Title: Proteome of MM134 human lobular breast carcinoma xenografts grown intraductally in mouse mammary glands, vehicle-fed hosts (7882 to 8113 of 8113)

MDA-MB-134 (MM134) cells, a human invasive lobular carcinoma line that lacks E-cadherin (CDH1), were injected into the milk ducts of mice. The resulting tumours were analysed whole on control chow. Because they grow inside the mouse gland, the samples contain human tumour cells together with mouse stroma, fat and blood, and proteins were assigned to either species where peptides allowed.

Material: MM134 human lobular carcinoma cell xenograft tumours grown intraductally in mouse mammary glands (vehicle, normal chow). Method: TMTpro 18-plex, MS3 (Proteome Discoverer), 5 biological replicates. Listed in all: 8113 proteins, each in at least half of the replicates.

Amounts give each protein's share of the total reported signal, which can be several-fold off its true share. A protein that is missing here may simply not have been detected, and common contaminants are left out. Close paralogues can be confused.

• Nptn (Neuroplastin) from Mus musculus — 3.2 ppm, seen in 3 of 5
• Prps2 (Ribose-phosphate pyrophosphokinase 2) from Mus musculus — 3.2 ppm, seen in 3 of 5
• Gga2 (ADP-ribosylation factor-binding protein GGA2) from Mus musculus — 3.2 ppm
• MGST1 (Microsomal glutathione S-transferase 1) from Homo sapiens — 3.2 ppm
• Ptprk (Receptor-type tyrosine-protein phosphatase kappa) from Mus musculus — 3.2 ppm, seen in 3 of 5
• Mrps9 (Small ribosomal subunit protein uS9m) from Mus musculus — 3.2 ppm
• H2-Q7 (H-2 class I histocompatibility antigen, Q7 alpha chain) from Mus musculus — 3.2 ppm, seen in 3 of 5
• PTCD1 (Pentatricopeptide repeat-containing protein 1, mitochondrial) from Homo sapiens — 3.2 ppm, seen in 3 of 5
• CIR1 (Corepressor interacting with RBPJ 1) from Homo sapiens — 3.2 ppm, seen in 3 of 5
• Znf512 (Zinc finger protein 512) from Mus musculus — 3.2 ppm, seen in 4 of 5
• PRPF6 (Pre-mRNA-processing factor 6) from Homo sapiens — 3.2 ppm, seen in 3 of 5
• SOD3 (Extracellular superoxide dismutase [Cu-Zn]) from Homo sapiens — 3.2 ppm
• Hnrnph2 (Heterogeneous nuclear ribonucleoprotein H2) from Mus musculus — 3.2 ppm
• ZBTB40 (Zinc finger and BTB domain-containing protein 40) from Homo sapiens — 3.2 ppm, seen in 3 of 5
• Gabpa (GA-binding protein alpha chain) from Mus musculus — 3.2 ppm, seen in 3 of 5
• DDX54 (ATP-dependent RNA helicase DDX54) from Homo sapiens — 3.2 ppm, seen in 4 of 5
• Acsm3 (Acyl-coenzyme A synthetase ACSM3, mitochondrial) from Mus musculus — 3.1 ppm
• Arhgap30 (Rho GTPase-activating protein 30) from Mus musculus — 3.1 ppm, seen in 3 of 5
• UCHL3 (Ubiquitin carboxyl-terminal hydrolase isozyme L3) from Homo sapiens — 3.1 ppm, seen in 3 of 5
• Cpe (Carboxypeptidase E) from Mus musculus — 3.1 ppm, seen in 4 of 5
• Mrpl39 (Large ribosomal subunit protein mL39) from Mus musculus — 3.1 ppm, seen in 3 of 5
• Myo1b (Unconventional myosin-Ib) from Mus musculus — 3.1 ppm, seen in 3 of 5
• RAB30 (Ras-related protein Rab-30) from Homo sapiens — 3.1 ppm, seen in 3 of 5
• MEF2D (Myocyte-specific enhancer factor 2D) from Homo sapiens — 3.1 ppm, seen in 4 of 5
• RAP2C (Ras-related protein Rap-2c) from Homo sapiens — 3.1 ppm
• Dpm3 (Dolichol-phosphate mannosyltransferase subunit 3) from Mus musculus — 3.1 ppm
• ATP2B1 (Plasma membrane calcium-transporting ATPase 1) from Homo sapiens — 3.1 ppm
• Stat6 (Signal transducer and transcription activator 6) from Mus musculus — 3.1 ppm
• Nipsnap2 (Protein NipSnap homolog 2) from Mus musculus — 3.1 ppm, seen in 4 of 5
• Get3 (ATPase GET3) from Mus musculus — 3.1 ppm, seen in 4 of 5
• IGSF21 (Immunoglobulin superfamily member 21) from Homo sapiens — 3 ppm
• Ppp1r12c (Protein phosphatase 1 regulatory subunit 12C) from Mus musculus — 3 ppm, seen in 3 of 5
• Dnm1 (Dynamin-1) from Mus musculus — 3 ppm
• Aldh18a1 (Delta-1-pyrroline-5-carboxylate synthase) from Mus musculus — 3 ppm
• HSPBP1 (Hsp70-binding protein 1) from Homo sapiens — 3 ppm, seen in 3 of 5
• SYK (Tyrosine-protein kinase SYK) from Homo sapiens — 3 ppm, seen in 3 of 5
• PPP3CA (Protein phosphatase 3 catalytic subunit alpha) from Homo sapiens — 3 ppm
• Chlsn (Cholesin) from Mus musculus — 3 ppm
• Pdpr (Pyruvate dehydrogenase phosphatase regulatory subunit, mitochondrial) from Mus musculus — 3 ppm
• KATNA1 (Katanin p60 ATPase-containing subunit A1) from Homo sapiens — 3 ppm
• Smpd3 (Sphingomyelin phosphodiesterase 3) from Mus musculus — 3 ppm, seen in 3 of 5
• Edc4 (Enhancer of mRNA-decapping protein 4) from Mus musculus — 2.9 ppm, seen in 3 of 5
• Ufd1 (Ubiquitin recognition factor in ER-associated degradation protein 1) from Mus musculus — 2.9 ppm, seen in 3 of 5
• ATF7 (Cyclic AMP-dependent transcription factor ATF-7) from Homo sapiens — 2.9 ppm
• Rap2a (Ras-related protein Rap-2a) from Mus musculus — 2.9 ppm
• RPS21 (Small ribosomal subunit protein eS21) from Homo sapiens — 2.9 ppm, seen in 3 of 5
• EEIG1 (Early estrogen-induced gene 1 protein) from Homo sapiens — 2.9 ppm, seen in 3 of 5
• Otud6b (Deubiquitinase OTUD6B) from Mus musculus — 2.9 ppm, seen in 3 of 5
• Vma21 (Vacuolar ATPase assembly integral membrane protein Vma21) from Mus musculus — 2.9 ppm
• Sec63 (Translocation protein SEC63 homolog) from Mus musculus — 2.9 ppm, seen in 4 of 5
• TSPYL5 (Testis-specific Y-encoded-like protein 5) from Homo sapiens — 2.9 ppm
• MRM3 (rRNA methyltransferase 3, mitochondrial) from Homo sapiens — 2.9 ppm
• KMO (Kynurenine 3-monooxygenase) from Homo sapiens — 2.8 ppm
• Thyn1 (Thymocyte nuclear protein 1) from Mus musculus — 2.8 ppm, seen in 3 of 5
• STK38L (Serine/threonine-protein kinase 38-like) from Homo sapiens — 2.8 ppm, seen in 3 of 5
• VEZF1 (Vascular endothelial zinc finger 1) from Homo sapiens — 2.8 ppm, seen in 3 of 5
• AGPAT2 (1-acyl-sn-glycerol-3-phosphate acyltransferase beta) from Homo sapiens — 2.8 ppm, seen in 3 of 5
• CPLX1 (Complexin-1) from Homo sapiens — 2.8 ppm, seen in 3 of 5
• RAB6B (Ras-related protein Rab-6B) from Homo sapiens — 2.8 ppm
• CASP8 (Caspase-8) from Homo sapiens — 2.8 ppm, seen in 3 of 5
• CHDH (Choline dehydrogenase, mitochondrial) from Homo sapiens — 2.8 ppm, seen in 3 of 5
• POLR3A (DNA-directed RNA polymerase III subunit RPC1) from Homo sapiens — 2.8 ppm, seen in 3 of 5
• DDX19A (ATP-dependent RNA helicase DDX19A) from Homo sapiens — 2.7 ppm, seen in 3 of 5
• Prpf3 (U4/U6 small nuclear ribonucleoprotein Prp3) from Mus musculus — 2.7 ppm, seen in 3 of 5
• Kit (Mast/stem cell growth factor receptor Kit) from Mus musculus — 2.7 ppm
• Cgnl1 (Cingulin-like protein 1) from Mus musculus — 2.7 ppm, seen in 3 of 5
• MRPS18B (Small ribosomal subunit protein mS40) from Homo sapiens — 2.7 ppm
• ATP6V0A2 (V-type proton ATPase 116 kDa subunit a 2) from Homo sapiens — 2.7 ppm
• Sytl4 (Synaptotagmin-like protein 4) from Mus musculus — 2.7 ppm, seen in 3 of 5
• PSAT1 (Phosphoserine aminotransferase) from Homo sapiens — 2.7 ppm
• Ppif (Peptidyl-prolyl cis-trans isomerase F, mitochondrial) from Mus musculus — 2.7 ppm, seen in 4 of 5
• Efl1 (Elongation factor-like GTPase 1) from Mus musculus — 2.7 ppm, seen in 4 of 5
• COLEC12 (Collectin-12) from Homo sapiens — 2.7 ppm
• Tmpo (Lamina-associated polypeptide 2, isoforms beta/delta/epsilon/gamma) from Mus musculus — 2.7 ppm, seen in 3 of 5
• Atxn7l3b (Ataxin-7-like protein 3B) from Mus musculus — 2.7 ppm
• VPS26B (Vacuolar protein sorting-associated protein 26B) from Homo sapiens — 2.7 ppm, seen in 3 of 5
• Chmp7 (Charged multivesicular body protein 7) from Mus musculus — 2.7 ppm, seen in 3 of 5
• Rbm26 (RNA-binding protein 26) from Mus musculus — 2.7 ppm, seen in 3 of 5
• Nup85 (Nuclear pore complex protein Nup85) from Mus musculus — 2.6 ppm, seen in 3 of 5
• PHF23 (PHD finger protein 23) from Homo sapiens — 2.6 ppm, seen in 3 of 5
• ALDH1B1 (Aldehyde dehydrogenase X, mitochondrial) from Homo sapiens — 2.6 ppm, seen in 4 of 5
• Ensa (Alpha-endosulfine) from Mus musculus — 2.6 ppm, seen in 3 of 5
• Eppk1 (Epiplakin) from Mus musculus — 2.6 ppm
• Vmac (Vimentin-type intermediate filament-associated coiled-coil protein) from Mus musculus — 2.5 ppm
• Hspa13 (Heat shock 70 kDa protein 13) from Mus musculus — 2.5 ppm
• APAF1 (Apoptotic protease-activating factor 1) from Homo sapiens — 2.5 ppm, seen in 4 of 5
• Strip1 (Striatin-interacting protein 1) from Mus musculus — 2.5 ppm, seen in 3 of 5
• Vps53 (Vacuolar protein sorting-associated protein 53 homolog) from Mus musculus — 2.5 ppm, seen in 3 of 5
• Prpf6 (Pre-mRNA-processing factor 6) from Mus musculus — 2.5 ppm, seen in 4 of 5
• Ing2 (Inhibitor of growth protein 2) from Mus musculus — 2.5 ppm, seen in 3 of 5
• EPHB4 (Ephrin type-B receptor 4) from Homo sapiens — 2.5 ppm
• Cpox (Oxygen-dependent coproporphyrinogen-III oxidase, mitochondrial) from Mus musculus — 2.5 ppm
• Shfl (Shiftless antiviral inhibitor of ribosomal frameshifting protein homolog) from Mus musculus — 2.5 ppm
• Sart3 (Spliceosome associated factor 3, U4/U6 recycling protein) from Mus musculus — 2.5 ppm, seen in 3 of 5
• Clic4 (Chloride intracellular channel protein 4) from Mus musculus — 2.5 ppm, seen in 3 of 5
• SULT1A2 (Sulfotransferase 1A2) from Homo sapiens — 2.4 ppm, seen in 3 of 5
• MYL2 (Myosin regulatory light chain 2, ventricular/cardiac muscle isoform) from Homo sapiens — 2.4 ppm, seen in 4 of 5
• CKM (Creatine kinase M-type) from Homo sapiens — 2.4 ppm, seen in 4 of 5
• Washc4 (WASH complex subunit 4) from Mus musculus — 2.4 ppm, seen in 3 of 5
• Mef2a (Myocyte-specific enhancer factor 2A) from Mus musculus — 2.4 ppm, seen in 3 of 5
• RAB20 (Ras-related protein Rab-20) from Homo sapiens — 2.4 ppm, seen in 4 of 5
• CSNK1D (Casein kinase I isoform delta) from Homo sapiens — 2.4 ppm
• LYST (Lysosomal-trafficking regulator) from Homo sapiens — 2.4 ppm, seen in 3 of 5
• NT5C3B (7-methylguanosine phosphate-specific 5'-nucleotidase) from Homo sapiens — 2.4 ppm, seen in 3 of 5
• QNG1 (Queuosine 5'-phosphate N-glycosylase/hydrolase) from Homo sapiens — 2.3 ppm, seen in 4 of 5
• PIP4K2C (Phosphatidylinositol 5-phosphate 4-kinase type-2 gamma) from Homo sapiens — 2.3 ppm, seen in 4 of 5
• Zfyve19 (Abscission/NoCut checkpoint regulator) from Mus musculus — 2.3 ppm, seen in 3 of 5
• WASH6P (WAS protein family homolog 6) from Homo sapiens — 2.3 ppm, seen in 4 of 5
• PSD4 (PH and SEC7 domain-containing protein 4) from Homo sapiens — 2.3 ppm
• AMPD3 (AMP deaminase 3) from Homo sapiens — 2.3 ppm, seen in 3 of 5
• COPB1 (Coatomer subunit beta) from Homo sapiens — 2.3 ppm, seen in 3 of 5
• Ddx6 (Probable ATP-dependent RNA helicase DDX6) from Mus musculus — 2.3 ppm
• Lancl1 (Glutathione S-transferase LANCL1) from Mus musculus — 2.3 ppm
• Prune2 (Protein prune homolog 2) from Mus musculus — 2.3 ppm
• Pgghg (Protein-glucosylgalactosylhydroxylysine glucosidase) from Mus musculus — 2.3 ppm, seen in 3 of 5
• UNC13B (Protein unc-13 homolog B) from Homo sapiens — 2.3 ppm, seen in 3 of 5
• Eif3h (Eukaryotic translation initiation factor 3 subunit H) from Mus musculus — 2.3 ppm, seen in 3 of 5
• Auh (Methylglutaconyl-CoA hydratase, mitochondrial) from Mus musculus — 2.2 ppm
• PCGF2 (Polycomb group RING finger protein 2) from Homo sapiens — 2.2 ppm, seen in 3 of 5
• Poldip2 (Polymerase delta-interacting protein 2) from Mus musculus — 2.2 ppm, seen in 3 of 5
• ATL1 (Atlastin-1) from Homo sapiens — 2.2 ppm
• HLA-DRB1 (HLA class II histocompatibility antigen, DRB1 beta chain) from Homo sapiens — 2.2 ppm, seen in 3 of 5
• DDO (D-aspartate oxidase) from Homo sapiens — 2.2 ppm, seen in 3 of 5
• STX5 (Syntaxin-5) from Homo sapiens — 2.2 ppm, seen in 3 of 5
• HPS3 (BLOC-2 complex member HPS3) from Homo sapiens — 2.1 ppm, seen in 3 of 5
• CDH1 (Cadherin-1) from Homo sapiens — 2.1 ppm, seen in 3 of 5
• CTSZ (Cathepsin Z) from Homo sapiens — 2.1 ppm
• ADHFE1 (Hydroxyacid-oxoacid transhydrogenase, mitochondrial) from Homo sapiens — 2.1 ppm, seen in 3 of 5
• CMPK1 (UMP-CMP kinase) from Homo sapiens — 2 ppm, seen in 3 of 5
• Tom1l1 (TOM1-like protein 1) from Mus musculus — 2 ppm, seen in 3 of 5
• Dctpp1 (dCTP pyrophosphatase 1) from Mus musculus — 2 ppm, seen in 3 of 5
• Glb1l (Beta-galactosidase-1-like protein) from Mus musculus — 2 ppm
• MAPKAPK2 (MAP kinase-activated protein kinase 2) from Homo sapiens — 2 ppm
• ATG101 (Autophagy-related protein 101) from Homo sapiens — 2 ppm, seen in 3 of 5
• Golph3l (Golgi phosphoprotein 3-like) from Mus musculus — 2 ppm, seen in 3 of 5
• Safb2 (Scaffold attachment factor B2) from Mus musculus — 2 ppm, seen in 3 of 5
• Mapkapk2 (MAP kinase-activated protein kinase 2) from Mus musculus — 2 ppm, seen in 3 of 5
• Stt3a (Dolichyl-diphosphooligosaccharide--protein glycosyltransferase subunit STT3A) from Mus musculus — 2 ppm, seen in 3 of 5
• TIMM8A (Mitochondrial import inner membrane translocase subunit Tim8 A) from Homo sapiens — 1.9 ppm, seen in 3 of 5
• Tecr (Very-long-chain enoyl-CoA reductase) from Mus musculus — 1.9 ppm, seen in 4 of 5
• Tm9sf4 (Transmembrane 9 superfamily member 4) from Mus musculus — 1.9 ppm, seen in 3 of 5
• PIEZO1 (Piezo-type mechanosensitive ion channel component 1) from Homo sapiens — 1.9 ppm
• Fcsk (L-fucose kinase) from Mus musculus — 1.9 ppm, seen in 3 of 5
• LZTS2 (Leucine zipper putative tumor suppressor 2) from Homo sapiens — 1.9 ppm
• Copb1 (Coatomer subunit beta) from Mus musculus — 1.9 ppm
• ERCC1 (DNA excision repair protein ERCC-1) from Homo sapiens — 1.9 ppm, seen in 3 of 5
• Stx5 (Syntaxin-5) from Mus musculus — 1.9 ppm, seen in 3 of 5
• Ikbkg (NF-kappa-B essential modulator) from Mus musculus — 1.9 ppm, seen in 3 of 5
• LENG9 (Leukocyte receptor cluster member 9) from Homo sapiens — 1.9 ppm
• Gas7 (Growth arrest-specific protein 7) from Mus musculus — 1.8 ppm, seen in 3 of 5
• MICAL1 ([F-actin]-monooxygenase MICAL1) from Homo sapiens — 1.8 ppm
• FXR1 (RNA-binding protein FXR1) from Homo sapiens — 1.8 ppm
• Mettl16 (RNA N(6)-adenosine-methyltransferase METTL16) from Mus musculus — 1.8 ppm, seen in 3 of 5
• HLA-DQB1 (HLA class II histocompatibility antigen, DQ beta 1 chain) from Homo sapiens — 1.8 ppm, seen in 4 of 5
• ATP11B (Phospholipid-transporting ATPase IF) from Homo sapiens — 1.8 ppm, seen in 3 of 5
• Gar1 (H/ACA ribonucleoprotein complex subunit 1) from Mus musculus — 1.8 ppm
• Mcfd2 (Multiple coagulation factor deficiency protein 2 homolog) from Mus musculus — 1.8 ppm, seen in 3 of 5
• Dph7 (Diphthine methyltransferase) from Mus musculus — 1.8 ppm, seen in 3 of 5
• CDR2 (Cerebellar degeneration-related protein 2) from Homo sapiens — 1.8 ppm
• Rad23b (UV excision repair protein RAD23 homolog B) from Mus musculus — 1.7 ppm, seen in 3 of 5
• Rbfox2 (RNA binding protein fox-1 homolog 2) from Mus musculus — 1.7 ppm, seen in 3 of 5
• Stim2 (Stromal interaction molecule 2) from Mus musculus — 1.7 ppm, seen in 4 of 5
• Fbp2 (Fructose-1,6-bisphosphatase isozyme 2) from Mus musculus — 1.7 ppm, seen in 3 of 5
• HBB (Hemoglobin subunit beta) from Homo sapiens — 1.7 ppm
• Cutc (Copper homeostasis protein cutC homolog) from Mus musculus — 1.7 ppm, seen in 3 of 5
• FUT8 (Alpha-(1,6)-fucosyltransferase) from Homo sapiens — 1.7 ppm, seen in 3 of 5
• Mad2l1 (Mitotic spindle assembly checkpoint protein MAD2A) from Mus musculus — 1.7 ppm, seen in 3 of 5
• PARD3 (Partitioning defective 3 homolog) from Homo sapiens — 1.7 ppm, seen in 4 of 5
• CBR1 (Carbonyl reductase [NADPH] 1) from Homo sapiens — 1.7 ppm, seen in 4 of 5
• Wdr13 (WD repeat-containing protein 13) from Mus musculus — 1.6 ppm, seen in 4 of 5
• POLR3E (DNA-directed RNA polymerase III subunit RPC5) from Homo sapiens — 1.6 ppm, seen in 3 of 5
• ALG11 (GDP-Man:Man(3)GlcNAc(2)-PP-Dol alpha-1,2-mannosyltransferase) from Homo sapiens — 1.6 ppm, seen in 3 of 5
• Isy1 (Pre-mRNA-splicing factor ISY1 homolog) from Mus musculus — 1.6 ppm, seen in 3 of 5
• Rhot2 (Mitochondrial Rho GTPase 2) from Mus musculus — 1.6 ppm, seen in 3 of 5
• Ccdc22 (Coiled-coil domain-containing protein 22) from Mus musculus — 1.6 ppm, seen in 3 of 5
• Gak (Cyclin-G-associated kinase) from Mus musculus — 1.6 ppm, seen in 3 of 5
• Otud7b (OTU domain-containing protein 7B) from Mus musculus — 1.6 ppm, seen in 3 of 5
• Srsf4 (Serine/arginine-rich splicing factor 4) from Mus musculus — 1.6 ppm, seen in 3 of 5
• GIT2 (ARF GTPase-activating protein GIT2) from Homo sapiens — 1.6 ppm, seen in 3 of 5
• EHBP1L1 (EH domain-binding protein 1-like protein 1) from Homo sapiens — 1.6 ppm, seen in 3 of 5
• ARHGAP18 (Rho GTPase-activating protein 18) from Homo sapiens — 1.6 ppm, seen in 4 of 5
• Rfx1 (MHC class II regulatory factor RFX1) from Mus musculus — 1.6 ppm, seen in 3 of 5
• P4ha2 (Prolyl 4-hydroxylase subunit alpha-2) from Mus musculus — 1.5 ppm, seen in 3 of 5
• FABP6 (Gastrotropin) from Homo sapiens — 1.5 ppm, seen in 3 of 5
• RAB11FIP5 (Rab11 family-interacting protein 5) from Homo sapiens — 1.5 ppm, seen in 3 of 5
• Pura (Transcriptional activator protein Pur-alpha) from Mus musculus — 1.5 ppm, seen in 4 of 5
• GALC (Galactocerebrosidase) from Homo sapiens — 1.5 ppm, seen in 4 of 5
• GOLPH3 (Golgi phosphoprotein 3) from Homo sapiens — 1.5 ppm
• Lrrc32 (Transforming growth factor beta activator LRRC32) from Mus musculus — 1.5 ppm, seen in 3 of 5
• UCHL1 (Ubiquitin carboxyl-terminal hydrolase isozyme L1) from Homo sapiens — 1.5 ppm, seen in 3 of 5
• RAB32 (Ras-related protein Rab-32) from Homo sapiens — 1.5 ppm, seen in 3 of 5
• Ubxn6 (UBX domain-containing protein 6) from Mus musculus — 1.5 ppm, seen in 3 of 5
• STK3 (Serine/threonine-protein kinase 3) from Homo sapiens — 1.4 ppm, seen in 3 of 5
• Skic3 (Superkiller complex protein 3) from Mus musculus — 1.4 ppm, seen in 3 of 5
• Map2 (Microtubule-associated protein 2) from Mus musculus — 1.4 ppm, seen in 3 of 5
• AKR1B15 (Aldo-keto reductase family 1 member B15) from Homo sapiens — 1.4 ppm, seen in 4 of 5
• Dock8 (Dedicator of cytokinesis protein 8) from Mus musculus — 1.4 ppm, seen in 3 of 5
• TTC17 (Tetratricopeptide repeat protein 17) from Homo sapiens — 1.4 ppm
• Ankrd13a (Ankyrin repeat domain-containing protein 13A) from Mus musculus — 1.3 ppm, seen in 3 of 5
• Vbp1 (Prefoldin subunit 3) from Mus musculus — 1.3 ppm, seen in 3 of 5
• Gyg1 (Glycogenin-1) from Mus musculus — 1.3 ppm, seen in 3 of 5
• Ubtf (Nucleolar transcription factor 1) from Mus musculus — 1.3 ppm, seen in 3 of 5
• Pcyox1l (Prenylcysteine oxidase 1-like) from Mus musculus — 1.3 ppm, seen in 3 of 5
• PYDC1 (Pyrin domain-containing protein 1) from Homo sapiens — 1.2 ppm, seen in 3 of 5
• Cic (Protein capicua homolog) from Mus musculus — 1.2 ppm, seen in 3 of 5
• HLA-DPB1 (HLA class II histocompatibility antigen, DP beta 1 chain) from Homo sapiens — 1.2 ppm, seen in 3 of 5
• Commd2 (COMM domain-containing protein 2) from Mus musculus — 1.1 ppm, seen in 3 of 5
• Mt2 (Metallothionein-2) from Mus musculus — 1.1 ppm, seen in 3 of 5
• Bag2 (BAG family molecular chaperone regulator 2) from Mus musculus — 1.1 ppm, seen in 3 of 5
• Hspa14 (Heat shock 70 kDa protein 14) from Mus musculus — 1.1 ppm, seen in 3 of 5
• Diaph2 (Protein diaphanous homolog 2) from Mus musculus — 1.1 ppm, seen in 3 of 5
• GNA12 (Guanine nucleotide-binding protein subunit alpha-12) from Homo sapiens — 1.1 ppm, seen in 3 of 5
• Xpnpep3 (Xaa-Pro aminopeptidase 3) from Mus musculus — 1.1 ppm, seen in 3 of 5
• PPP1R9A (Neurabin-1) from Homo sapiens — 1.1 ppm, seen in 3 of 5
• Rnf166 (E3 ubiquitin-protein ligase RNF166) from Mus musculus — 1.1 ppm, seen in 3 of 5
• ANKRD49 (Ankyrin repeat domain-containing protein 49) from Homo sapiens — 1 ppm, seen in 3 of 5
• SRCAP (Helicase SRCAP) from Homo sapiens — 1 ppm, seen in 3 of 5
• UNC93B1 (Protein unc-93 homolog B1) from Homo sapiens — 0.99 ppm, seen in 3 of 5
• Gk (Glycerol kinase) from Mus musculus — 0.98 ppm, seen in 3 of 5
• Lsm4 (U6 snRNA-associated Sm-like protein LSm4) from Mus musculus — 0.97 ppm, seen in 3 of 5
• Ube3a (Ubiquitin-protein ligase E3A) from Mus musculus — 0.94 ppm, seen in 3 of 5
• Bcl7a (B-cell CLL/lymphoma 7 protein family member A) from Mus musculus — 0.85 ppm, seen in 3 of 5
• Psmd9 (26S proteasome non-ATPase regulatory subunit 9) from Mus musculus — 0.84 ppm, seen in 3 of 5
• Vps50 (Syndetin) from Mus musculus — 0.84 ppm, seen in 3 of 5
• UBE2E3 (Ubiquitin-conjugating enzyme E2 E3) from Homo sapiens — 0.81 ppm, seen in 3 of 5
• Ubap2 (Ubiquitin-associated protein 2) from Mus musculus — 0.8 ppm, seen in 3 of 5
• SECISBP2 (Selenocysteine insertion sequence-binding protein 2) from Homo sapiens — 0.78 ppm, seen in 3 of 5
• CRYAB (Alpha-crystallin B chain) from Homo sapiens — 0.76 ppm, seen in 3 of 5
• Phb1 (Prohibitin 1) from Mus musculus — 0.75 ppm, seen in 3 of 5
• Arl6 (ADP-ribosylation factor-like protein 6) from Mus musculus — 0.73 ppm, seen in 3 of 5
• PDLIM3 (PDZ and LIM domain protein 3) from Homo sapiens — 0.7 ppm, seen in 3 of 5
• ABCC6 (ATP-binding cassette sub-family C member 6) from Homo sapiens — 0.68 ppm, seen in 3 of 5